**GEMIN7 Gem-associated protein 7, Homo sapiens**

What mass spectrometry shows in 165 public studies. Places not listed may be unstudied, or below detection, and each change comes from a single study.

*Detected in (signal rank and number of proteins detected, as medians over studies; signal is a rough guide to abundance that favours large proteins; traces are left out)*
• HEK293 Flp-In cells — #1700 of 8400 (1 study)
• PSN1 cells — #1900 of 8900 (1 study)
• Flp-In 293 cells — #2100 of 7700 (1 study)
• ChiPS4 cells — #1900 of 3900 (1 study)
• A549-ACE2 cells — #2300 of 5700 (1 study)
• A549-ACE2 cells (Homo sapiens with Severe acute respiratory syndrome coronavirus 2) — #2400 of 5700 (1 study)
• prostate cancer cells — #3100 of 9600 (1 study)
• A549-ACE2 cells (Homo sapiens with Severe acute respiratory syndrome-related coronavirus) — #2400 of 5700 (1 study)
• iPSC-derived midbrain progenitor cells — #2700 of 6700 (1 study)
• SK-N-BE(2)-C cells — #2400 of 4700 (1 study)
• MIA PaCa-2 cells — #3100 of 6900 (2 studies)
• NT2-D1 cells — #2700 of 4800 (1 study)
• Huh7 xenograft tumor (Homo sapiens with Mus musculus) — #2600 of 4400 (1 study)
• A431 cells — #2600 of 4400 (1 study)
• A549 cells (Homo sapiens with Influenza B virus) — #2900 of 5300 (1 study)
• HEK293T cells — #3300 of 6700 (22 studies, middle half 2500 to 4100)
• QBI-293 cells — #3400 of 7000 (1 study)
• HepG2 cells — #3700 of 7900 (6 studies, 3000 to 5700)
• HAP1 cells — #3400 of 6700 (4 studies, 2300 to 4100)
• induced pluripotent stem cells — #3700 of 7900 (6 studies, 3100 to 5200)
• MEG-01 cells — #3600 of 7400 (1 study)
• SW1463 cells — #4000 of 8600 (1 study)
• HT-1080 cells — #2900 of 4600 (2 studies, 2700 to 3200)
• A375 cells — #3700 of 7400 (6 studies, 3500 to 4500)
• SW480 cells — #4200 of 8800 (2 studies, 2800 to 5500)
• SK-MEL-239 cells — #3100 of 4700 (1 study)
• HMy2.C1R cells — #4000 of 7700 (1 study)
• OE33 cells — #3400 of 5500 (1 study)
• U1 cells (Homo sapiens with Human immunodeficiency virus 1) — #3700 of 6400 (1 study)
• BT-474 cells — #4100 of 8000 (2 studies, 3700 to 4500)
• VL-17A cells — #3600 of 6100 (1 study)
• cultured cancer cells — #4200 of 8300 (1 study)
• HCT116 cells — #3900 of 7000 (12 studies, middle half 3600 to 4800)
• HMC3 cells — #4300 of 8200 (1 study)
• K562 cells — #4000 of 7000 (3 studies, 3000 to 5200)
• U937 cells — #3900 of 6400 (1 study)
• skin organoid epidermis — #4100 of 7100 (1 study)
• LNCaP AI cells — #4000 of 6700 (1 study)
• umbilical vein endothelial cells — #4000 of 6500 (1 study)
• HEK293 cells — #4200 of 7100 (16 studies, middle half 3300 to 4500)
• A549 cells (Homo sapiens with Influenza A virus) — #3700 of 5600 (1 study)
• MD55A3 cells — #4400 of 7700 (1 study)
• A2780 cells — #4300 of 7600 (2 studies, 4200 to 4500)
• differentiated neural progenitor cells — #3900 of 5900 (1 study)
• lymphoma cell lines — #4900 of 9100 (1 study)
• OPM-2 cells — #4700 of 8100 (1 study)
• embryonic stem cells — #4900 of 9000 (3 studies, 1300 to 5100)
• Jurkat cells — #4600 of 8000 (2 studies, 4400 to 4900)
• LP-1 cells — #4700 of 8100 (1 study)
• liver sinusoidal endothelial cells — #4400 of 6800 (1 study)
• valve interstitial cells — #4600 of 7600 (1 study)
• SaOS-2 cells — #4400 of 7000 (1 study)
• hepatic stellate cells — #4300 of 6400 (1 study)
• MCF10A cells — #4900 of 8400 (2 studies, 4800 to 5100)
• SH-SY5Y cells — #4700 of 7500 (5 studies, 2900 to 4800)
• A549 cells — #4900 of 8100 (6 studies, 2900 to 5500)
• RKO cells — #4700 of 7300 (2 studies, 4500 to 4900)
• brain endothelial cells — #5100 of 8500 (1 study)
• MCF7 cells — #5000 of 8100 (4 studies, 3600 to 5500)
• T-REx-293 cells — #4700 of 7100 (2 studies, 3200 to 6100)
• Ramos cells — #4500 of 6600 (3 studies, 2900 to 4700)
• Huh7 cells — #5100 of 8200 (5 studies, 4000 to 6400)
• embryoid bodies — #5400 of 9000 (1 study)
• WM239A cells — #4800 of 7200 (1 study)
• HT-29 cells — #5500 of 9400 (2 studies, 5000 to 6000)
• PANC-1 cells — #5000 of 7500 (2 studies, 4600 to 5400)
• U-87 MG cells — #4900 of 7400 (1 study)
• kidney endothelial cells — #5300 of 8500 (1 study)
• iPSC-derived macrophages — #5500 of 9100 (1 study)
• HUVEC — #5500 of 8900 (2 studies, 4900 to 6100)
• GAMG cells — #5000 of 7400 (1 study)
• mesenchymal stem cells — #5100 of 7500 (1 study)
• cardiac endothelial cells — #5500 of 8400 (1 study)
• lung endothelial cells — #5600 of 8500 (1 study)
• HaCaT cells — #5800 of 9000 (2 studies, 5500 to 6000)
• SK-MEL-28 cells — #6400 of 11000 (1 study)
• liver endothelial cells — #5700 of 8400 (1 study)
• foreskin fibroblasts — #5900 of 9000 (1 study)
• blood outgrowth endothelial cells — #5700 of 8300 (1 study)
• LNCaP cells — #6000 of 8800 (1 study)
• aortic endothelial cells — #6000 of 8600 (1 study)
• iPSC-derived cardiomyocytes — #6900 of 11000 (1 study)
• LS180 cells — #7200 of 11000 (1 study)
• 1321N1 cells — #7500 of 11000 (1 study)

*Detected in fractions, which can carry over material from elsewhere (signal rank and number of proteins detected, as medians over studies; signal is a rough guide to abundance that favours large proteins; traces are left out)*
• IMR-90 cells, insoluble fraction — #690 of 7300 (1 study)
• HEK293 cells, polysome fractions 9-10 — #580 of 2900 (1 study)

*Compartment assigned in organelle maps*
• cytosol — NCI-H2009 cells
• cytosol, including cytoskeleton — HCC827 cells
• stress granule — HEK293 cells
• ribosome — SGBS adipocytes

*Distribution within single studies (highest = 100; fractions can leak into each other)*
• autonomic ganglia cancer cell lines 100, haematopoietic and lymphoid cancer cell lines 96, endometrium cancer cell lines 75, lung cancer cell lines 68, down to thyroid cancer cells 33
• embryonic stem cells 100, embryoid bodies 61, foreskin fibroblasts 48
• A375 cells 100, RPMI-7951 cells 61, SK-MEL-1 cells 53, SH-4 cells 52, down to G-361 cells 34
• HuH-6 cells 100, HLE cells 94, HepG2 cells 84, PLC/PRF/5 cells 80, down to SNU-387 cells 39
• Huh-6 cells 100, HLE cells 94, HepG2 cells 84, PLC/PRF/5 cells 80, down to PH5CH-LTm cells 35

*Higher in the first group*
• triple-negative breast tumor vs matched adjacent non-tumor tissue — surgically resected breast tissue from patients with triple-negative breast cancer — 2.7x (n=9)
• SARS-CoV-2 infection (24 h) vs mock — human Calu-3 cells — 1.3x (n=3)
• iPSC 201B7 vs parental dermal fibroblasts — human induced pluripotent stem cells 201B7 vs human dermal fibroblasts HDF1388 in culture — 2.1x (n=3)

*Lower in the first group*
• PRDX6 knockdown vs control siRNA — human A549 lung carcinoma cells — 1.6x (n=3)
• 4 Gy ionizing radiation vs unirradiated, both control siRNA — human A549 lung carcinoma cells — 1.6x (n=3)
• leader vs follower subpopulation — conditioned medium of human H1299 leader subpopulation cells vs conditioned medium of human H1299 follower subpopulation cells — 1.9x (n=4)
• rosiglitazone vs solvent control — adipocytes differentiated in culture from stromal vascular fraction cells of human subcutaneous adipose tissue — 2.4x (n=7)
• embryoid bodies vs iPSCs — embryoid bodies differentiated from human hi12 iPSCs vs human hi12 induced pluripotent stem cells — 2.3x (n=3)
• embryoid body differentiation vs undifferentiated stem cells — embryoid bodies differentiated from human HS980 embryonic stem cells vs human HS980 embryonic stem cells — 1.7x (n=3)
• gefitinib-resistant HCC827/GR vs parental HCC827 — human HCC827 lung adenocarcinoma cells — 1.9x (n=3)
• MG132 vs DMSO in cysteine-free medium — human HEK293T cells — 1.7x (n=4)
• Torin2 (24 h) vs DMSO — human HMC3 microglial cells — 1.5x (n=3)
• PSTK knockout vs wild type, both treated with BSO — human HT-1080 cells — 1.7x (n=5)
• Ngn2-induced neurons (18 days) vs hiPSCs — human hiPSC-derived Ngn2-induced neurons vs human hiPSCs — 5.2x (n=2)
• day 1 vs day 0 of neuronal differentiation — H9 human embryonic stem cells differentiating into induced neurons by NGN2 induction — 1.6x (n=2)
• day 2 vs day 0 of neuronal differentiation — H9 human embryonic stem cells differentiating into induced neurons by NGN2 induction — 1.6x (n=2)
• day 4 vs day 0 of neuronal differentiation — H9 human embryonic stem cells differentiating into induced neurons by NGN2 induction — 1.8x (n=2)
• day 6 vs day 0 of neuronal differentiation — H9 human embryonic stem cells differentiating into induced neurons by NGN2 induction — 2.2x (n=2); this study has 3 more such comparisons
• day 7 of neuronal induction vs undifferentiated iPSCs — human iPSC-derived cells carrying doxycycline-inducible NGN2, cultured feeder-free — 2.1x (n=3)
• day 14 of neuronal induction vs undifferentiated iPSCs — human iPSC-derived cells carrying doxycycline-inducible NGN2, cultured feeder-free — 3x (n=3)
• day 60 vs day 5 of maturation, wild type — human iPSC-derived cardiomyocytes — 4.1x (n=3)
• day 60 vs day 5 of maturation, cTnC D65A mutant — human iPSC-derived cardiomyocytes — 25x (n=3)
• day 7 of differentiation vs day 0 iPSCs — human Ff-I01 iPSCs differentiated into hepatocyte-like cells in 2D culture — 1.5x (n=3)
• day 9 of differentiation vs day 0 iPSCs — human Ff-I01 iPSCs differentiated into hepatocyte-like cells in 2D culture — 2x (n=3)
• day 11 of differentiation vs day 0 iPSCs — human Ff-I01 iPSCs differentiated into hepatocyte-like cells in 2D culture — 2.2x (n=3)
• day 13 of differentiation vs day 0 iPSCs — human Ff-I01 iPSCs differentiated into hepatocyte-like cells in 2D culture — 2.9x (n=3); this study has 2 more such comparisons
• tamoxifen-resistant (TAMR) vs parental, both serum-starved and unstimulated — human MCF7 breast cancer cells — 1.6x (n=3)
• differentiated vs undifferentiated, wild type — human SH-SY5Y neuroblastoma cells — 4.8x (n=3)

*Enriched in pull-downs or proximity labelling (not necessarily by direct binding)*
• IL-23alpha co-IP vs empty vector, both UV-irradiated — co-immunoprecipitates from transfected human cells — 3.5x (n=3)
• FLAG-BAD pull-down vs empty vector pull-down — anti-FLAG pull-downs from human HCT116 colon cancer cells — 6.2x (n=6)
• PSMA4-BirA* pull-down vs BirA* alone — streptavidin pull-downs from human HEK293T (Flp-In T-REx 293) cells with tetracycline-induced expression of the biotin ligase BirA*, grown with biotin — 2.6x (n=4)
• Af1521 beads vs empty beads, with wild-type PARP14 expressed — Af1521 macrodomain pull-downs from human HEK293T cells expressing YFP-PARP14 vs empty control-bead pull-downs from human HEK293T cells expressing YFP-PARP14 — quantified only in WT Af1521 (n=5, technical repeats)
• EMC1-myc (Bpa variants) pull-down vs empty vector control — anti-myc pull-downs from human HEK293T cells — 3.4x (n=4)
• probe BG135 pull-down vs control beads — streptavidin bead pull-downs from lysate of human INA-6 myeloma cells — quantified only in probe BG135 (n=3)
• probe BG137 pull-down vs control beads — streptavidin bead pull-downs from lysate of human INA-6 myeloma cells — quantified only in probe BG137 (n=3)
• anti-DCAF1 pull-down vs IgG pull-down, VPR08 (300)-treated cells — immunoprecipitates from human JJN3 myeloma cells — 2.8x (n=3)
• FLAG-MRG15 wild type pull-down vs empty vector, no UV — anti-FLAG pull-downs from human U2OS cells overexpressing N-terminally FLAG-tagged constructs — quantified only in WT no UV (n=2)
• ARID1A antibody pull-down vs IgG control — anti-ARID1A co-immunoprecipitations from human UROtsa urothelial cells — quantified only in ARID1A IP (n=3)

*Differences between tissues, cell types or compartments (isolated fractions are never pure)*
• foreskin fibroblasts vs H9 embryonic stem cells — Homo sapiens — 1.5x lower (n=3)
• foreskin fibroblasts vs HS980 embryonic stem cells — Homo sapiens — 2x lower (n=3)
• HepG2 cells vs PH5CH hepatocytes — Homo sapiens — 1.7x higher (n=3)

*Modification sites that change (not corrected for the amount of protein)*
• T3 phosphorylation (Q9H840): 10% serum (10 min) vs untreated — human DLD-1 cells — 1.8x lower (n=4)
• T3 phosphorylation (Q9H840): 10% serum (10 min) vs untreated — human HaCaT cells — 1.8x lower (n=4)
• T3 phosphorylation (Q9H840): DYRK1A(WT)-SFB overexpression vs parental — human RPE-1 retinal pigment epithelial cells — 2.5x higher (n=4)
• T3 phosphorylation (Q9H840): kinase-dead DYRK1A(K188R)-SFB vs wild-type DYRK1A-SFB overexpression — human RPE-1 retinal pigment epithelial cells — 2x lower (n=4)